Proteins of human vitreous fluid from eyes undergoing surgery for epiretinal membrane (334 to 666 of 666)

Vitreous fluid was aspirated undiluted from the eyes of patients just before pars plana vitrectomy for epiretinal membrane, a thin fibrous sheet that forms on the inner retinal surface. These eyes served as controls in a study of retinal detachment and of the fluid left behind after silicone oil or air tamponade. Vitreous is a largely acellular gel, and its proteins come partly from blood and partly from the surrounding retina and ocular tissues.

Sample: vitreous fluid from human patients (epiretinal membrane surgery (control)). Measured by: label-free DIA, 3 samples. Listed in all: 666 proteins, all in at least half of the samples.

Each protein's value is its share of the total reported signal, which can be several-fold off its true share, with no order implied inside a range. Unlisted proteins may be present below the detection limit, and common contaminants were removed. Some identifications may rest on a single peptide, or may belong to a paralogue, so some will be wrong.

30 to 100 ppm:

| id | protein id | protein |
| --- | --- | --- |
| A0A024RAB6 | A0A024RAB6 | Heparan sulfate proteoglycan 2 (Perlecan), isoform CRA_b |
| A0A024RDJ0 | A0A024RDJ0 | Secreted phosphoprotein 1 (Osteopontin, bone sialoprotein I, early T-lymphocyte activation 1), isoform CRA_a |
| A0A087WWT3 | A0A087WWT3 | Serum albumin |
| A0A0F7T6Q1 | A0A0F7T6Q1 | IGHV1-2 protein |
| A0A0G2JRQ6 | A0A0G2JRQ6 | Ig-like domain-containing protein |
| A0A109PP82 | A0A109PP82 | MS-C2 light chain variable region |
| A0A120HF56 | A0A120HF56 | MS-A3 light chain variable region |
| A0A125U0V1 | A0A125U0V1 | MS-F1 heavy chain variable region |
| A0A193CHR3 | A0A193CHR3 | 10E8 heavy chain variable region |
| A0A1L2BU33 | A0A1L2BU33 | Anti-staphylococcal enterotoxin D heavy chain variable region |
| A0A1L2BU40 | A0A1L2BU40 | Anti-staphylococcal enterotoxin E variable region lambda chain |
| A0A1W6IYI5 | A0A1W6IYI5 | N90-VRC38.08 heavy chain variable region |
| A0A1W6IYI8 | A0A1W6IYI8 | N90-VRC38.10 heavy chain variable region |
| A0A1W6IYJ1 | A0A1W6IYJ1 | N90-VRC38.09 heavy chain variable region |
| A2JA15 | A2JA15 | Anti-mucin1 light chain variable region |
| A2NV55 | A2NV55 | Precursor (AA -19 to 113) |
| A2NYV4 | A2NYV4 | Light chain Fab |
| ACTA2/ACTG2 | P62736 | Actin, aortic smooth muscle |
| ANXA5 | P08758 | Annexin A5 |
| APOC1 | P02654 | Apolipoprotein C-I |
| APOC2 | P02655 | Apolipoprotein C-II |
| APOM | O95445 | Apolipoprotein M |
| ARG1 | P05089 | Arginase-1 |
| ARSB | P15848 | Arylsulfatase B |
| ATP6AP2 | O75787 | Renin receptor |
| ATRN | O75882 | Attractin |
| B2R582 | B2R582 | cDNA, FLJ92374, highly similar to Homo sapiens C-type lectin domain family 3, member B (CLEC3B), mRNA |
| B2RDW1 | B2RDW1 | cDNA FLJ75516, highly similar to Xenopus tropicalis ubiquitin C, mRNA |
| B4DRY0 | B4DRY0 | cDNA FLJ54379, highly similar to Keratin, type II cytoskeletal 6E |
| B7Z4R3 | B7Z4R3 | cDNA FLJ50585, highly similar to T-complex protein 1 subunit beta |
| BCAN | Q96GW7 | Brevican core protein |
| C1QB | P02746 | Complement C1q subcomponent subunit B |
| C2 | P06681 | Complement C2 |
| C8B | P07358 | Complement component C8 beta chain |
| C8G | P07360 | Complement component C8 gamma chain |
| CADM4 | Q8NFZ8 | Cell adhesion molecule 4 |
| CALM1/CALM2/CALM3 | P0DP23 | Calmodulin-1 |
| CARTPT | Q16568 | Cocaine- and amphetamine-regulated transcript protein |
| CD44 | P16070 | CD44 antigen |
| CD59 | P13987 | CD59 glycoprotein |
| CDHR1 | Q96JP9 | Cadherin-related family member 1 |
| CFD | P00746 | Complement factor D |
| CFHR2 | P36980 | Complement factor H-related protein 2 |
| CLEC19A | Q6UXS0 | C-type lectin domain family 19 member A |
| CLN5 | O75503 | Bis(monoacylglycero)phosphate synthase CLN5 |
| CLSTN3 | Q9BQT9 | Calsyntenin-3 |
| CLUL1 | Q15846 | Clusterin-like protein 1 |
| COL11A1 | P12107 | Collagen alpha-1(XI) chain |
| COL1A2 | P08123 | Collagen alpha-2(I) chain |
| COL22A1 | Q8NFW1 | Collagen alpha-1(XXII) chain |
| COL6A1 | P12109 | Collagen alpha-1(VI) chain |
| COL9A1 | P20849 | Collagen alpha-1(IX) chain |
| COL9A3 | Q14050 | Collagen alpha-3(IX) chain |
| COLEC12 | Q5KU26 | Collectin-12 |
| CPN2 | P22792 | Carboxypeptidase N subunit 2 |
| CPQ | Q9Y646 | Carboxypeptidase Q |
| CRYAB | P02511 | Alpha-crystallin B chain |
| CRYGC | P07315 | Gamma-crystallin C |
| CRYGD | P07320 | Gamma-crystallin D |
| CSF1R | P07333 | Macrophage colony-stimulating factor 1 receptor |
| CYCS | P99999 | Cytochrome c |
| DKFZp686O01196 | Q6N094 | Uncharacterized protein DKFZp686O01196 |
| DNER | Q8NFT8 | Delta and Notch-like epidermal growth factor-related receptor |
| DPP7 | Q9UHL4 | Dipeptidyl peptidase 2 |
| EFEMP2 | O95967 | EGF-containing fibulin-like extracellular matrix protein 2 |
| EPDR1 | Q9UM22 | Mammalian ependymin-related protein 1 |
| F10 | P00742 | Coagulation factor X |
| FABP5 | Q01469 | Fatty acid-binding protein 5 |
| FBLN1 | P23142 | Fibulin-1 |
| FOLR2 | E7EU04 | Folate receptor beta |
| FXYD6 | Q9H0Q3 | FXYD domain-containing ion transport regulator 6 |
| GAA | P10253 | Lysosomal alpha-glucosidase |
| GALNT2 | Q10471 | Polypeptide N-acetylgalactosaminyltransferase 2 |
| GAPDH | P04406 | Glyceraldehyde-3-phosphate dehydrogenase |
| GAS6 | Q14393 | Growth arrest-specific protein 6 |
| GDI2 | P50395 | Rab GDP dissociation inhibitor beta |
| GLA | P06280 | Alpha-galactosidase A |
| GM2A | P17900 | Ganglioside GM2 activator |
| GOLIM4 | O00461 | Golgi integral membrane protein 4 |
| GPNMB | Q14956 | Transmembrane glycoprotein NMB |
| GRIA4 | P48058 | Glutamate receptor 4 |
| HBA1 | P69905 | Hemoglobin subunit alpha |
| HSPA8 | P11142 | Heat shock cognate 71 kDa protein |
| HSPB1 | P04792 | Heat shock protein beta-1 |
| HTRA1 | Q92743 | Serine protease HTRA1 |
| IDS | P22304 | Iduronate 2-sulfatase |
| IGF2 | P01344 | Insulin-like growth factor 2 |
| IGFBP2 | P18065 | Insulin-like growth factor-binding protein 2 |
| IGFBP4 | P22692 | Insulin-like growth factor-binding protein 4 |
| IGHV1OR15-1 | A0A075B7D0 | Immunoglobulin heavy variable 1/OR15-1 (non-functional) |
| IGHV3-13 | P01766 | Immunoglobulin heavy variable 3-13 |
| IGHV3-35 | A0A0C4DH35 | Probable non-functional immunoglobulin heavy variable 3-35 |
| IGHV3-38 | A0A0C4DH36 | Probable non-functional immunoglobulin heavy variable 3-38 |
| IGHV3-64D | A0A0J9YX35 | Immunoglobulin heavy variable 3-64D |
| IGHV4-4 | A0A075B6R2 | Immunoglobulin heavy variable 4-4 |
| IGHV5-10-1 | A0A0J9YXX1 | Immunoglobulin heavy variable 5-10-1 |
| IGKV6D-21/IGKV6D-41 | A0A0A0MT36 | Immunoglobulin kappa variable 6D-21 |
| IGLV2-18 | A0A075B6J9 | Immunoglobulin lambda variable 2-18 |
| IGLV3-9 | A0A075B6K5 | Immunoglobulin lambda variable 3-9 |
| IGLV9-49 | A0A0B4J1Y8 | Immunoglobulin lambda variable 9-49 |
| ITIH3 | Q06033 | Inter-alpha-trypsin inhibitor heavy chain H3 |
| JCHAIN | P01591 | Immunoglobulin J chain |
| LAMP1 | P11279 | Lysosome-associated membrane glycoprotein 1 |
| LDHA | P00338 | L-lactate dehydrogenase A chain |
| LECT2 | O14960 | Leukocyte cell-derived chemotaxin-2 |
| LGALS7 | P47929 | Galectin-7 |
| LMAN2 | Q12907 | Vesicular integral-membrane protein VIP36 |
| LRP1 | Q07954 | Prolow-density lipoprotein receptor-related protein 1 |
| LTBP2 | Q14767 | Latent-transforming growth factor beta-binding protein 2 |
| MDH1 | P40925 | Malate dehydrogenase, cytoplasmic |
| MEGF10 | Q96KG7 | Multiple epidermal growth factor-like domains protein 10 |
| MEGF8 | Q7Z7M0 | Multiple epidermal growth factor-like domains protein 8 |
| MGP | P08493 | Matrix Gla protein |
| MINPP1 | Q9UNW1 | Multiple inositol polyphosphate phosphatase 1 |
| NAGA | P17050 | Alpha-N-acetylgalactosaminidase |
| NEO1 | Q92859 | Neogenin |
| NEU1 | Q99519 | Sialidase-1 |
| NFASC | O94856 | Neurofascin |
| NPTX1 | Q15818 | Neuronal pentraxin-1 |
| NPTX2 | P47972 | Neuronal pentraxin-2 |
| NPVF | Q9HCQ7 | Pro-FMRFamide-related neuropeptide VF |
| NRXN2 | Q9P2S2 | Neurexin-2 |
| NRXN3 | Q9Y4C0 | Neurexin-3 |
| OLFM1 | Q99784 | Noelin |
| OLFM2 | O95897 | Noelin-2 |
| P0DOX3 | P0DOX3 | Immunoglobulin delta heavy chain |
| PAM | P19021 | Peptidyl-glycine alpha-amidating monooxygenase |
| PAPLN | O95428 | Papilin |
| PARK7 | Q99497 | Parkinson disease protein 7 |
| PCOLCE | Q15113 | Procollagen C-endopeptidase enhancer 1 |
| PLBD2 | Q8NHP8 | Putative phospholipase B-like 2 |
| PLD3 | Q8IV08 | 5'-3' exonuclease PLD3 |
| PLXDC1 | Q8IUK5 | Plexin domain-containing protein 1 |
| PPIA | P62937 | Peptidyl-prolyl cis-trans isomerase A |
| PPIB | P23284 | Peptidyl-prolyl cis-trans isomerase B |
| PPT1 | P50897 | Palmitoyl-protein thioesterase 1 |
| PRDX1 | Q06830 | Peroxiredoxin-1 |
| PRKCSH | P14314 | Glucosidase 2 subunit beta |
| PRNP | P04156 | Major prion protein |
| PTPRG | P23470 | Receptor-type tyrosine-protein phosphatase gamma |
| PTPRS | Q13332 | Receptor-type tyrosine-protein phosphatase S |
| Q6P5S3 | Q6P5S3 | Ig-like domain-containing protein |
| Q6ZP85 | Q6ZP85 | cDNA FLJ26301 fis, clone DMC07540 |
| Q86TT1 | Q86TT1 | Full-length cDNA clone CS0DD006YL02 of Neuroblastoma of Homo sapiens (human) |
| Q9UL70 | Q9UL70 | Myosin-reactive immunoglobulin light chain variable region |
| Q9UL82 | Q9UL82 | Myosin-reactive immunoglobulin light chain variable region |
| S100A6 | P06703 | Protein S100-A6 |
| S6B2A6 | S6B2A6 | IgG H chain |
| SCRG1 | O75711 | Scrapie-responsive protein 1 |
| SELL | P14151 | L-selectin |
| SEMA3A | Q14563 | Semaphorin-3A |
| SEMA4B | Q9NPR2 | Semaphorin-4B |
| SEZ6L2 | Q6UXD5 | Seizure 6-like protein 2 |
| SFN | P31947 | 14-3-3 protein sigma |
| SFRP2 | Q96HF1 | Secreted frizzled-related protein 2 |
| SHISA5 | Q8N114 | Protein shisa-5 |
| SIAE | Q9HAT2 | Sialate O-acetylesterase |
| SORT1 | Q99523 | Sortilin |
| SPINK4 | O60575 | Serine protease inhibitor Kazal-type 4 |
| SRGN | P10124 | Serglycin |
| SULF2 | Q8IWU5 | Extracellular sulfatase Sulf-2 |
| TGFBI | Q15582 | Transforming growth factor-beta-induced protein ig-h3 |
| TNC | P24821 | Tenascin |
| TNFRSF12A | Q9NP84 | Tumor necrosis factor receptor superfamily member 12A |
| TNR | Q92752 | Tenascin-R |
| TWSG1 | Q9GZX9 | Twisted gastrulation protein homolog 1 |
| V-lambda-3 | A0N5G3 | Rheumatoid factor G9 light chain |
| VASN | Q6EMK4 | Vasorin |
| VH3 | A0N5G7 | Rheumatoid factor D5 heavy chain |
| VIM | P08670 | Vimentin |
| WFDC2 | Q14508 | WAP four-disulfide core domain protein 2 |

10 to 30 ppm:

| gene or accession | accession | protein name |
| --- | --- | --- |
| A0A0S2Z4G8 | A0A0S2Z4G8 | Tropomyosin 3 isoform 1 |
| A0A0X9UWM4 | A0A0X9UWM4 | IBM-A3 heavy chain variable region |
| A0A120HF66 | A0A120HF66 | IBM-A1 heavy chain variable region |
| A0A1C9J6T1 | A0A1C9J6T1 | B cell receptor heavy chain variable region |
| A0A1L2BU38 | A0A1L2BU38 | Anti-staphylococcal enterotoxin E heavy chain variable region |
| A2J1N4 | A2J1N4 | Rheumatoid factor RF-IP24 |
| A2J1N8 | A2J1N8 | Rheumatoid factor RF-ET11 |
| A2JA16 | A2JA16 | Anti-mucin1 light chain variable region |
| A2MYE2 | A2MYE2 | A30 |
| A2NV54 | A2NV54 | Precursor (AA -19 to 108) |
| A2NYU7 | A2NYU7 | Heavy chain Fab |
| A2NYV1 | A2NYV1 | Heavy chain Fab |
| AGA | P20933 | N(4)-(beta-N-acetylglucosaminyl)-L-asparaginase |
| ALDOA | P04075 | Fructose-bisphosphate aldolase A |
| ALDOC | P09972 | Fructose-bisphosphate aldolase C |
| ANG | P03950 | Angiogenin |
| ANXA2 | P07355 | Annexin A2 |
| APCS | P02743 | Serum amyloid P-component |
| APOL1 | O14791 | Apolipoprotein L1 |
| ATP5F1B | P06576 | ATP synthase F(1) complex subunit beta, mitochondrial |
| B4DPP8 | B4DPP8 | cDNA FLJ53075, highly similar to Kininogen-1 |
| B4GALT1 | P15291 | Beta-1,4-galactosyltransferase 1 |
| C1RL | Q9NZP8 | Complement C1r subcomponent-like protein |
| CA14 | Q9ULX7 | Carbonic anhydrase 14 |
| CANX | P27824 | Calnexin |
| CAT | P04040 | Catalase |
| CD163 | Q86VB7 | Scavenger receptor cysteine-rich type 1 protein M130 |
| CDH4 | P55283 | Cadherin-4 |
| CDON | Q4KMG0 | Cell adhesion molecule-related/down-regulated by oncogenes |
| COTL1 | Q14019 | Coactosin-like protein |
| CREG1 | O75629 | Protein CREG1 |
| CRP | P02741 | C-reactive protein |
| CSF1 | P09603 | Macrophage colony-stimulating factor 1 |
| CST6 | Q15828 | Cystatin-M |
| CTSA | P10619 | Lysosomal protective protein |
| CTSH | P09668 | Pro-cathepsin H |
| EEF1A1/EEF1A1P5 | P68104 | Elongation factor 1-alpha 1 |
| ENO2 | P09104 | Gamma-enolase |
| F9 | P00740 | Coagulation factor IX |
| FCGR3A | P08637 | Low affinity immunoglobulin gamma Fc region receptor III-A |
| FGFBP2 | Q9BYJ0 | Fibroblast growth factor-binding protein 2 |
| GNPTG | Q9UJJ9 | N-acetylglucosamine-1-phosphotransferase subunit gamma |
| GOLM1 | Q8NBJ4 | Golgi membrane protein 1 |
| GPLD1 | P80108 | Phosphatidylinositol-glycan-specific phospholipase D |
| GRN | P28799 | Progranulin |
| GSTP1 | P09211 | Glutathione S-transferase P |
| H1-4/H1-3/H1-2 | P10412 | Histone H1.4 |
| HGFAC | Q04756 | Hepatocyte growth factor activator serine protease |
| HSP90AA1 | P07900 | Heat shock protein HSP 90-alpha |
| HSP90B1 | P14625 | Endoplasmin |
| HSPA1A/HSPA1B | P0DMV8 | Heat shock 70 kDa protein 1A |
| HSPA5 | P11021 | Endoplasmic reticulum chaperone BiP |
| HYOU1 | Q9Y4L1 | Hypoxia up-regulated protein 1 |
| IGFBP3 | P17936 | Insulin-like growth factor-binding protein 3 |
| IGHV1-3 | A0A0C4DH29 | Immunoglobulin heavy variable 1-3 |
| IGHV2-26 | A0A0B4J1V2 | Immunoglobulin heavy variable 2-26 |
| IGKV2-40/IGKV2D-40 | A0A087WW87 | Immunoglobulin kappa variable 2-40 |
| IGLV3-1 | P01715 | Immunoglobulin lambda variable 3-1 |
| IL6ST | P40189 | Interleukin-6 receptor subunit beta |
| IMPG2 | Q9BZV3 | Interphotoreceptor matrix proteoglycan 2 |
| KLK11 | Q9UBX7 | Kallikrein-11 |
| LCP1 | P13796 | Plastin-2 |
| LDHB | P07195 | L-lactate dehydrogenase B chain |
| LIPA | P38571 | Lysosomal acid lipase/cholesteryl ester hydrolase |
| LMNA | P02545 | Prelamin-A/C |
| LTBP3 | Q9NS15 | Latent-transforming growth factor beta-binding protein 3 |
| LTF | P02788 | Lactotransferrin |
| MAN2A1 | Q16706 | Alpha-mannosidase 2 |
| ME1 | P48163 | NADP-dependent malic enzyme |
| MFAP2 | P55001 | Microfibrillar-associated protein 2 |
| MST1 | P26927 | Hepatocyte growth factor-like protein |
| MSTN | O14793 | Growth/differentiation factor 8 |
| NECTIN1 | Q15223 | Nectin-1 |
| NGFR | P08138 | Tumor necrosis factor receptor superfamily member 16 |
| NTRK2 | Q16620 | BDNF/NT-3 growth factors receptor |
| PCSK2 | P16519 | Neuroendocrine convertase 2 |
| PDIA3 | P30101 | Protein disulfide-isomerase A3 |
| PFN1 | P07737 | Profilin-1 |
| PGAM1 | P18669 | Phosphoglycerate mutase 1 |
| PGK1 | P00558 | Phosphoglycerate kinase 1 |
| PKP1 | Q13835 | Plakophilin-1 |
| PLOD1 | Q02809 | Procollagen-lysine,2-oxoglutarate 5-dioxygenase 1 |
| PLOD3 | O60568 | Multifunctional procollagen lysine hydroxylase and glycosyltransferase LH3 |
| PLXNB2 | O15031 | Plexin-B2 |
| POF1B | Q8WVV4 | Protein POF1B |
| PRDX2 | P32119 | Peroxiredoxin-2 |
| PRDX6 | P30041 | Peroxiredoxin-6 |
| PRSS35 | Q8N3Z0 | Inactive serine protease 35 |
| PRSS56 | P0CW18 | Serine protease 56 |
| Q0ZCH1 | Q0ZCH1 | Immunglobulin heavy chain variable region |
| Q5EFE6 | Q5EFE6 | Anti-RhD monoclonal T125 kappa light chain |
| Q9HCC1 | Q9HCC1 | Single chain Fv |
| RARRES1 | P49788 | Retinoic acid receptor responder protein 1 |
| RELN | P78509 | Reelin |
| RNASE4 | P34096 | Ribonuclease 4 |
| S100A11 | P31949 | Protein S100-A11 |
| S100A8 | P05109 | Protein S100-A8 |
| S100A9 | P06702 | Protein S100-A9 |
| S6AWF4 | S6AWF4 | IgG L chain |
| SEMA3F | Q13275 | Semaphorin-3F |
| SERPINE3 | A8MV23 | Serpin E3 |
| SHBG | P04278 | Sex hormone-binding globulin |
| TGFB2 | P61812 | Transforming growth factor beta-2 proprotein |
| THY1 | P04216 | Thy-1 membrane glycoprotein |
| TIAM1 | Q13009 | Rho guanine nucleotide exchange factor TIAM1 |
| TKT | P29401 | Transketolase |
| TRH | P20396 | Pro-thyrotropin-releasing hormone |
| TUBA1A | Q71U36 | Tubulin alpha-1A chain |
| TUBB | P07437 | Tubulin beta chain |
| UCHL1 | P09936 | Ubiquitin carboxyl-terminal hydrolase isozyme L1 |
| VSTM2A | Q8TAG5 | V-set and transmembrane domain-containing protein 2A |
| XYLT1 | Q86Y38 | Xylosyltransferase 1 |
| YWHAB | P31946 | 14-3-3 protein beta/alpha |

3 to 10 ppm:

| gene | accession | protein name |
| --- | --- | --- |
| A0A0G2JJF2 | A0A0G2JJF2 | Steroid 21-hydroxylase |
| A2NWW1 | A2NWW1 | VH-3 family (VH26)D/J protein |
| ALDH1A1 | P00352 | Aldehyde dehydrogenase 1A1 |
| ARHGDIB | P52566 | Rho GDP-dissociation inhibitor 2 |
| ATP5F1A | P25705 | ATP synthase F(1) complex subunit alpha, mitochondrial |
| CACHD1 | Q5VU97 | VWFA and cache domain-containing protein 1 |
| CCL14 | Q16627 | C-C motif chemokine 14 |
| CDH13 | P55290 | Cadherin-13 |
| CDH5 | P33151 | Cadherin-5 |
| CFHR3 | Q02985 | Complement factor H-related protein 3 |
| CFL1 | P23528 | Cofilin-1 |
| COL1A1 | P02452 | Collagen alpha-1(I) chain |
| COL6A3 | P12111 | Collagen alpha-3(VI) chain |
| CORO1A | P31146 | Coronin-1A |
| CPN1 | P15169 | Carboxypeptidase N catalytic chain |
| F13A1 | P00488 | Coagulation factor XIII A chain |
| FSCN1 | Q16658 | Fascin |
| GALNT1 | Q10472 | Polypeptide N-acetylgalactosaminyltransferase 1 |
| GANAB | Q14697 | Neutral alpha-glucosidase AB |
| GNGT1 | P63211 | Guanine nucleotide-binding protein G(T) subunit gamma-T1 |
| H1-5 | P16401 | Histone H1.5 |
| IFI30 | P13284 | Gamma-interferon-inducible lysosomal thiol reductase |
| LCAT | P04180 | Phosphatidylcholine-sterol acyltransferase |
| LCN2 | P80188 | Neutrophil gelatinase-associated lipocalin |
| LGALS1 | P09382 | Galectin-1 |
| MAN1C1 | Q9NR34 | Mannosyl-oligosaccharide 1,2-alpha-mannosidase IC |
| MANBA | O00462 | Beta-mannosidase |
| MSN | P26038 | Moesin |
| MT2A/MT1E/MT1G/… | P02795 | Metallothionein-2 |
| MXRA7 | P84157 | Matrix-remodeling-associated protein 7 |
| NAGK | Q9UJ70 | N-acetyl-D-glucosamine kinase |
| NME1/NME2 | P15531 | Nucleoside diphosphate kinase A |
| Q0ZCI2 | Q0ZCI2 | Immunglobulin heavy chain variable region |
| Q9UMV1 | Q9UMV1 | Complement C4B1a |
| serum albumin | Q16167 | Serum albumin |
| SFRP4 | Q6FHJ7 | Secreted frizzled-related protein 4 |
| SLC3A2 | P08195 | Amino acid transporter heavy chain SLC3A2 |
| SORCS1 | Q8WY21 | VPS10 domain-containing receptor SorCS1 |
| SUMO3/SUMO2/SUMO4 | P55854 | Small ubiquitin-related modifier 3 |
| TALDO1 | P37837 | Transaldolase |
| TGOLN2 | O43493 | Trans-Golgi network integral membrane protein 2 |
| THBS4 | P35443 | Thrombospondin-4 |
| YWHAE | P62258 | 14-3-3 protein epsilon |

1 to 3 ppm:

| id | accession | protein |
| --- | --- | --- |
| AKR1B1 | P15121 | Aldo-keto reductase family 1 member B1 |
| DPYSL2 | Q16555 | Dihydropyrimidinase-related protein 2 |
| P4HB | P07237 | Protein disulfide-isomerase |
| PSMA6 | P60900 | Proteasome subunit alpha type-6 |
| Q7Z2U7 | Q7Z2U7 | Ig-like domain-containing protein |

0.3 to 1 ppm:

| gene | accession | protein name |
| --- | --- | --- |
| IDH1 | O75874 | Isocitrate dehydrogenase [NADP] cytoplasmic |